greB – Transcription elongation factor GreB in Pseudomonas putida [Q88KH5]

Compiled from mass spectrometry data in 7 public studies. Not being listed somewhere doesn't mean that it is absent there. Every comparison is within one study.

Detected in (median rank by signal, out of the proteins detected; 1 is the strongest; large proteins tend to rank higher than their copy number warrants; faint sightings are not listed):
• cultured cells: #1300 of 2100 (5 studies, 1100 to 1600)

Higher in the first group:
• isoprenol vs no isoprenol — Pseudomonas putida KT2440 strain HGL0640 cultured in M9 glucose medium — 2.4-fold (n=3)
• 0.2 mM NaF vs no NaF in crcB deletion — Pseudomonas putida KT2440 cells in early exponential growth — 2-fold (n=3)